**Protein PRRC2B (PRRC2B), Homo sapiens (entries 1 to 256 of 512)**

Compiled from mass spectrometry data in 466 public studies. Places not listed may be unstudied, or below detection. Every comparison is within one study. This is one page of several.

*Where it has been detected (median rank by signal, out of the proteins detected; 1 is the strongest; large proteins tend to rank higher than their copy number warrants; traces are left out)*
• embryoid bodies — rank 640 of 7200 (1 study)
• RC-K8 cells — rank 700 of 7800 (1 study)
• OCI-Ly1 cells — rank 730 of 7900 (1 study)
• D283 Med cells — rank 870 of 9600 (1 study)
• HaCaT cells (Homo sapiens with Human alphaherpesvirus 1) — rank 820 of 5800 (1 study)
• KBM-7 cells — rank 970 of 7500 (1 study)
• renal proximal tubular epithelial cells — rank 1000 of 7500 (1 study)
• renal proximal tubular epithelial cells (Homo sapiens with BK polyomavirus) — rank 1000 of 7500 (1 study)
• naive pluripotent stem cells — rank 840 of 4300 (1 study)
• urothelial cells — rank 1100 of 7500 (1 study)
• cultured breast cell line — rank 1100 of 6900 (1 study)
• urothelial cells (Homo sapiens with BK polyomavirus) — rank 1100 of 7500 (1 study)
• NCI-H929 cells — rank 1200 of 8500 (1 study)
• MCF7 and T47D cells — rank 1200 of 7400 (1 study)
• foreskin fibroblasts — rank 1200 of 7200 (1 study)
• cancer cell lines — rank 1200 of 6900 (2 studies, 670 to 1800)
• LM2 cells — rank 1300 of 7400 (1 study)
• JJN-3 cells — rank 1400 of 8400 (1 study)
• 1BR3-hTERT cells — rank 1300 of 7400 (1 study)
• HFFF-TERT fibroblasts (Homo sapiens with Human betaherpesvirus 5) — rank 1300 of 7000 (2 studies, 1200 to 1400)
• KM12C cells — rank 1300 of 6800 (1 study)
• iPSC-derived neural cells — rank 1400 of 8300 (1 study)
• K029A cells — rank 1300 of 6600 (1 study)
• LNCaP AI cells — rank 1400 of 6700 (1 study)
• kidney tubular epithelial cells — rank 1600 of 9200 (1 study)
• Ishikawa cells — rank 1400 of 6800 (1 study)
• fibroblasts (Homo sapiens with Murine respirovirus) — rank 1500 of 7300 (1 study)
• KM12SM cells — rank 1500 of 6700 (1 study)
• BeWo b30 cells — rank 1200 of 4000 (1 study)
• stem cell-derived cerebral organoids — rank 1400 of 5600 (1 study)
• NCI-H1568 cells — rank 1600 of 7200 (1 study)
• BT-20 cells — rank 1700 of 8100 (1 study)
• cancer-associated fibroblasts — rank 1700 of 6700 (2 studies, 1500 to 1800)
• A-498 cells — rank 1900 of 7400 (1 study)
• NALM-6 cells — rank 2000 of 8100 (1 study)
• LS180 cells — rank 2300 of 11000 (1 study)
• 293T cells (Homo sapiens with Severe acute respiratory syndrome coronavirus 2) — rank 1900 of 7600 (1 study)
• TIG-3 cells — rank 1800 of 6700 (1 study)
• 293T cells — rank 1900 of 7600 (1 study)
• iPSC-derived retinal pigment epithelium — rank 1900 of 7600 (1 study)
• LS1034 cells — rank 2100 of 7900 (1 study)
• GSC456 glioblastoma stem cells — rank 2000 of 7000 (1 study)
• NB1 cells — rank 2200 of 8300 (2 studies, 740 to 3800)
• valve interstitial cells — rank 2200 of 7600 (1 study)
• VL-17A cells — rank 1900 of 6100 (1 study)
• HFFF2 cells (Homo sapiens with Human betaherpesvirus 5) — rank 2100 of 6800 (1 study)
• trophectoderm-like cells — rank 2300 of 8600 (1 study)
• embryonic stem cells — rank 2100 of 7200 (5 studies, 1000 to 5000)
• fibroblasts (Homo sapiens with human cytomegalovirus) — rank 2100 of 6600 (1 study)
• hTERT RPE-1 cells — rank 2300 of 7800 (2 studies, 1500 to 3100)
• HFFF2 cells — rank 2100 of 6700 (1 study)
• mesenchymal stem cells — rank 2200 of 6900 (2 studies, 1600 to 2800)
• RKO cells — rank 2100 of 5900 (7 studies, 280 to 3600)
• induced neurons — rank 2400 of 7600 (3 studies, 1100 to 3200)
• SK-MEL-28 cells — rank 2800 of 11000 (1 study)
• bone marrow mesenchymal stem cells — rank 2300 of 7100 (1 study)
• HEK293T cells — rank 2200 of 6300 (28 studies, middle half 1400 to 3000)
• iPSC-derived astrocytes — rank 2300 of 6900 (2 studies, 1000 to 3700)
• QBI-293 cells — rank 2400 of 7000 (1 study)
• KM12 cells — rank 2300 of 6700 (1 study)
• OVCAR-8 cells — rank 2300 of 6300 (2 studies, 1300 to 3200)
• SU.86.86 cells — rank 2500 of 7900 (1 study)
• mesangial cells — rank 2400 of 6800 (1 study)
• BT-549 cells — rank 2500 of 7200 (2 studies, 1500 to 3500)
• Flp-In T-REx 293 cells — rank 2700 of 8300 (1 study)
• A549-ACE2 cells (Homo sapiens with Severe acute respiratory syndrome coronavirus 2) — rank 2400 of 6300 (1 study)
• fibroblasts — rank 2500 of 7300 (3 studies, 1500 to 4000)
• HaCaT cells — rank 2800 of 8400 (3 studies, 780 to 3700)
• 1321N1 cells — rank 3100 of 11000 (1 study)
• SW620 cells — rank 2500 of 6800 (3 studies, 1100 to 4200)
• Flp-In 293 cells — rank 2700 of 7700 (1 study)
• MEL202 R625G-DEG cells — rank 2700 of 7900 (1 study)
• MM.1S cells — rank 2600 of 6800 (5 studies, 2200 to 3900)
• hESC-derived organoids — rank 2600 of 7200 (1 study)
• tumor — rank 2500 of 6200 (1 study)
• kidney endothelial cells — rank 2900 of 8500 (1 study)
• iPSC-derived midbrain progenitor cells — rank 2500 of 6700 (1 study)
• fibroblasts (Homo sapiens with Human betaherpesvirus 5) — rank 2600 of 6900 (1 study)
• SW480 cells — rank 2700 of 7400 (6 studies, 1200 to 4500)
• KYSE-270 cells — rank 2800 of 8300 (1 study)
• iPSC-derived neuronal cells — rank 2700 of 7600 (1 study)
• Panc 10.05 cells — rank 2300 of 5500 (1 study)
• HAP1 cells — rank 2700 of 7100 (9 studies, middle half 2500 to 3300)
• H1299 cells — rank 2700 of 7500 (2 studies, 2600 to 2900)
• MIA PaCa-2 cells — rank 2600 of 6900 (4 studies, 1500 to 5300)
• cardiac endothelial cells — rank 2900 of 8400 (1 study)
• lentoid bodies — rank 3000 of 8700 (1 study)
• HCT116 cells — rank 2600 of 6700 (13 studies, middle half 2400 to 3900)
• mammary xenograft tumor (Homo sapiens with Mus musculus) — rank 2900 of 8100 (1 study)
• blood outgrowth endothelial cells — rank 3000 of 8300 (1 study)
• ARPE-19 cells — rank 3000 of 8300 (1 study)
• lung endothelial cells — rank 3000 of 8500 (1 study)
• HT-1080 cells — rank 3000 of 8200 (3 studies, 2500 to 3700)
• ovarian clear cell carcinoma cells — rank 2600 of 6100 (1 study)
• C-28/I2 cells — rank 2000 of 3800 (1 study)
• luminal progenitor cells — rank 2500 of 5800 (1 study)
• MFM223 and MDA-MB-231 cells — rank 2700 of 6900 (1 study)
• HCCLM3 cells — rank 2500 of 5800 (1 study)
• aortic endothelial cells — rank 3100 of 8600 (1 study)
• brain endothelial cells — rank 3000 of 8500 (1 study)
• mammary epithelial and breast cancer cell lines — rank 2200 of 4300 (1 study)
• MD55A3 cells — rank 2900 of 7700 (1 study)
• SNU-423 cells — rank 2700 of 6600 (1 study)
• osteosarcoma cells — rank 2800 of 7100 (1 study)
• soleus muscle — rank 2600 of 5800 (1 study)
• LS174T cells — rank 2600 of 6000 (1 study)
• Huh7 cells (Homo sapiens with Severe acute respiratory syndrome coronavirus 2) — rank 2600 of 5900 (2 studies, 2300 to 2900)
• A375 cells — rank 2700 of 6500 (8 studies, middle half 2300 to 3400)
• BT-474 cells — rank 2600 of 5800 (4 studies, 2100 to 3500)
• skin fibroblasts — rank 2800 of 6500 (2 studies, 2700 to 2800)
• DKFZ-BT40 cells — rank 2600 of 5600 (1 study)
• HPAC cells — rank 2700 of 6100 (1 study)
• liver endothelial cells — rank 3200 of 8400 (1 study)
• MCF-7 cells — rank 2800 of 6500 (18 studies, middle half 2100 to 3300)
• medulloblastoma — rank 3100 of 8200 (1 study)
• Mast97 cells — rank 3200 of 8700 (1 study)
• SK-N-BE(2) cells (Homo sapiens with Human alphaherpesvirus 3) — rank 2600 of 5600 (1 study)
• iPSC-derived astrocytes (Homo sapiens with JC polyomavirus) — rank 3000 of 7600 (1 study)
• Huh7 cells — rank 3000 of 7600 (7 studies, 2200 to 4600)
• induced pluripotent stem cells — rank 3100 of 7800 (13 studies, middle half 2300 to 3600)
• prostate cancer cells — rank 3400 of 9600 (1 study)
• 22Rv1 cells — rank 2800 of 6200 (2 studies, 2500 to 3000)
• medulloblastoma tumor — rank 3200 of 8300 (1 study)
• EA.hy926 cells — rank 3100 of 7900 (2 studies, 3100 to 3200)
• MAST109 cells — rank 3300 of 8700 (1 study)
• THP-1 macrophages — rank 3000 of 7100 (1 study)
• LNCaP cells — rank 2800 of 6100 (6 studies, 2100 to 4400)
• giant cell tumor of bone cells — rank 3000 of 7000 (1 study)
• DAOY cells — rank 3000 of 7000 (1 study)
• coronary artery smooth muscle cells — rank 2200 of 3800 (1 study)
• EBC-1 cells — rank 3100 of 7100 (1 study)
• DLD-1 cells — rank 3200 of 7800 (4 studies, 1800 to 3900)
• MCF10A cells — rank 3100 of 7400 (3 studies, 3000 to 5100)
• melanoma cells — rank 3100 of 7400 (1 study)
• lung microvascular endothelial cells — rank 2500 of 4600 (1 study)
• T47D cells — rank 2800 of 5600 (3 studies, 2600 to 3300)
• T2 cells — rank 2500 of 4700 (1 study)
• SEM cells — rank 3300 of 8100 (1 study)
• trophoblast stem cells — rank 2400 of 4400 (1 study)
• HCT-15 cells — rank 2800 of 5900 (2 studies, 2800 to 2900)
• A549-ACE2 cells — rank 2800 of 5700 (2 studies, 2100 to 3500)
• osteoblasts — rank 3100 of 7100 (1 study)
• HEK293 cells — rank 3200 of 7100 (29 studies, middle half 2300 to 3700)
• A549 cells (Homo sapiens with Influenza A virus) — rank 3500 of 8800 (2 studies, 2400 to 4600)
• SK-N-SH cells (Homo sapiens with Severe acute respiratory syndrome coronavirus 2) — rank 2500 of 4600 (1 study)
• cortical organoids — rank 2900 of 6100 (1 study)
• AMO-1 cells — rank 2700 of 5300 (1 study)
• MDA-MB-468 cells — rank 3400 of 8200 (2 studies, 3300 to 3600)
• Caco-2 cells — rank 3100 of 6800 (3 studies, 2800 to 3300)
• HLE-B3 cells — rank 2600 of 4600 (1 study)
• T24 cells — rank 3300 of 7700 (2 studies, 2700 to 4000)
• WM239A cells — rank 3200 of 7200 (1 study)
• SUM159PT cells — rank 3000 of 6000 (4 studies, 2000 to 3400)
• iPSC-derived endothelial cells — rank 3200 of 6700 (1 study)
• BE(2)-C cells — rank 2900 of 5400 (2 studies, 2400 to 3400)
• pancreatic islets — rank 2800 of 5200 (2 studies, 2100 to 3600)
• iPSC-derived neurons — rank 3200 of 6900 (5 studies, 2300 to 3900)
• NCI-H1650 cells — rank 2200 of 3300 (1 study)
• T-ALL cells — rank 3400 of 7500 (1 study)
• Huh7 cells (Homo sapiens with MERS coronavirus) — rank 3200 of 6900 (1 study)
• Hep3B2.1-7 cells — rank 3200 of 6600 (1 study)
• dermal microvascular endothelial cells — rank 3200 of 6700 (2 studies, 2400 to 4000)
• cervical squamous cell carcinoma cells — rank 3100 of 6300 (1 study)
• HD-MB03 cells — rank 2600 of 4300 (2 studies, 1900 to 3300)
• MDA-MB-231 cells — rank 3000 of 5900 (15 studies, middle half 2600 to 3600)
• gastric cancer cell lines — rank 3400 of 7500 (1 study)
• SH-SY5Y cells — rank 3600 of 8400 (9 studies, middle half 2500 to 4200)
• pancreatic cancer cells — rank 3300 of 7000 (2 studies, 3200 to 3500)
• HUVEC — rank 3400 of 7500 (4 studies, 2800 to 4600)
• Hs 578T cells — rank 3000 of 5500 (1 study)
• THP-1 cells — rank 3200 of 6400 (3 studies, 2100 to 4400)
• pericytes (Homo sapiens with Severe acute respiratory syndrome coronavirus 2) — rank 3200 of 6500 (1 study)
• Caco-2 cells (Homo sapiens with Severe acute respiratory syndrome coronavirus 2) — rank 3200 of 6100 (2 studies, 2900 to 3400)
• SK-BR-3 cells — rank 3000 of 5700 (2 studies, 2500 to 3600)
• BLM cells — rank 3600 of 7700 (1 study)
• pancreatic neuroendocrine neoplasm — rank 3400 of 7000 (1 study)
• brain microvascular endothelial cells — rank 3300 of 6500 (2 studies, 2900 to 3700)
• HT-29 cells — rank 3700 of 8300 (4 studies, 420 to 4300)
• MelJuSo cells — rank 3300 of 6700 (1 study)
• SKOV3-IP1 cells — rank 3300 of 6300 (1 study)
• SW1990 cells — rank 3400 of 7000 (1 study)
• heart left ventricle — rank 3400 of 6800 (2 studies, 2100 to 4700)
• dermal fibroblasts — rank 3200 of 6200 (4 studies, 1500 to 4300)
• SCC13 cells — rank 2700 of 4400 (1 study)
• AC16 cells (Homo sapiens with Severe acute respiratory syndrome coronavirus 2) — rank 2700 of 4400 (1 study)
• Merkel cell carcinoma xenograft tumor (Homo sapiens with Mus musculus) — rank 4300 of 11000 (1 study)
• THP-1 macrophages (Homo sapiens with Vaccinia virus) — rank 3500 of 7200 (1 study)
• AML cells — rank 3400 of 6600 (1 study)
• low-grade serous ovarian carcinoma cell lines — rank 3100 of 5500 (1 study)
• KM12L4a cells — rank 3100 of 5600 (1 study)
• OPM-2 cells — rank 3800 of 8100 (1 study)
• SK-MEL-147 cells — rank 3700 of 8000 (1 study)
• cholangiocytes — rank 3600 of 7500 (1 study)
• pericytes (Homo sapiens with Human immunodeficiency virus 1 with Severe acute respiratory syndrome coronavirus 2) — rank 3400 of 6500 (1 study)
• HFFF-TERT fibroblasts (Homo sapiens with human cytomegalovirus) — rank 3200 of 5800 (1 study)
• granulosa cells — rank 3000 of 5200 (2 studies, 2900 to 3200)
• SK-N-BE(2) cells — rank 3400 of 6600 (2 studies, 2600 to 4300)
• U2OS cells — rank 3700 of 7600 (7 studies, 1600 to 4400)
• Ewing sarcoma cells — rank 3600 of 7300 (1 study)
• neural progenitor cells — rank 3700 of 7500 (2 studies, 3300 to 4100)
• iPSC-derived myoblasts — rank 3200 of 5700 (1 study)
• K562 cells — rank 3700 of 7400 (12 studies, middle half 2600 to 4400)
• Kasumi-1 cells — rank 2800 of 4200 (1 study)
• SaOS-2 cells — rank 3200 of 5400 (2 studies, 2600 to 3800)
• A431 cells — rank 3900 of 8000 (2 studies, 3200 to 4500)
• LP-1 cells — rank 3900 of 8100 (1 study)
• iPSC-derived cardiomyocytes — rank 3500 of 6500 (3 studies, 2400 to 4500)
• N/TERT-1 keratinocytes — rank 3600 of 6900 (1 study)
• MDA-MB-231-LM2 cells — rank 3200 of 5600 (1 study)
• T-REx-293 cells — rank 3700 of 7100 (2 studies, 2900 to 4400)
• MOLT-4 cells — rank 3100 of 5000 (1 study)
• retinal pigment epithelium — rank 3700 of 7100 (1 study)
• Calu-3 cells — rank 3800 of 7400 (1 study)
• neural stem cells — rank 4000 of 8400 (2 studies)
• kidney tubules — rank 3100 of 5000 (1 study)
• DKFZ-BT66 cells — rank 3300 of 5700 (1 study)
• hippocampal graft (Homo sapiens with Mus musculus) — rank 3800 of 7600 (1 study)
• A2780 cells — rank 3800 of 7600 (2 studies, 3600 to 4100)
• liver sinusoidal endothelial cells — rank 3700 of 6800 (1 study)
• hepatic stellate cells — rank 3600 of 6400 (1 study)
• HEK293 Flp-In cells — rank 4100 of 8400 (1 study)
• H9 embryonic stem cells — rank 3000 of 4600 (1 study)
• cerebral organoids — rank 3700 of 6800 (5 studies, 1800 to 4400)
• HMC3 cells — rank 4100 of 8200 (1 study)
• LM3 cells — rank 3300 of 5300 (1 study)
• COR-L24 cells — rank 4200 of 8500 (1 study)
• colon organoids — rank 3900 of 7500 (1 study)
• Ramos cells — rank 3700 of 6700 (2 studies, 3400 to 4000)
• HUVEC-CS cells — rank 3500 of 5900 (1 study)
• TT cells — rank 4200 of 8100 (1 study)
• A549 cells — rank 4000 of 7400 (16 studies, middle half 2800 to 4200)
• NT2-D1 cells — rank 3300 of 5000 (1 study)
• CD8+ CAR-T cells — rank 3700 of 6400 (1 study)
• Jurkat cells — rank 4100 of 7600 (6 studies, 1300 to 5500)
• GP2d cells — rank 3700 of 6200 (1 study)
• lymphoma cell lines — rank 4500 of 9100 (1 study)
• LX-2 cells — rank 4000 of 7300 (2 studies, 3700 to 4300)
• U937 cells — rank 4000 of 7300 (1 study)
• A549-hACE2 cells (Homo sapiens with Severe acute respiratory syndrome coronavirus 2) — rank 3900 of 6700 (1 study)
• H441 cells — rank 4200 of 7700 (2 studies, 3200 to 5200)
• A549-hACE2 cells — rank 3900 of 6700 (1 study)
• U-87 MG cells — rank 4300 of 7900 (2 studies, 4100 to 4400)
• Huh7 cells (Homo sapiens with SARS coronavirus) — rank 3800 of 6500 (1 study)
• TEX cells — rank 3900 of 6800 (1 study)
• bladder cancer cell lines — rank 3300 of 4900 (1 study)
• PSN1 cells — rank 4500 of 8900 (1 study)
• AsPC-1 cells — rank 3900 of 6700 (1 study)
• KCNR cells — rank 4500 of 8700 (1 study)
• bone marrow plasma cells — rank 3700 of 5900 (1 study)
• pericytes — rank 3900 of 6500 (1 study)
• NCI-H660 cells — rank 4700 of 9500 (1 study)
• exocrine pancreas — rank 4000 of 6700 (1 study)
• PANC-1 cells — rank 4200 of 7200 (4 studies, 1900 to 4900)
• OECM-1 cells — rank 4000 of 6700 (1 study)
• MEG-01 cells — rank 4200 of 7300 (2 studies, 3600 to 4800)
• UM-UC-3 cells — rank 3600 of 5200 (1 study)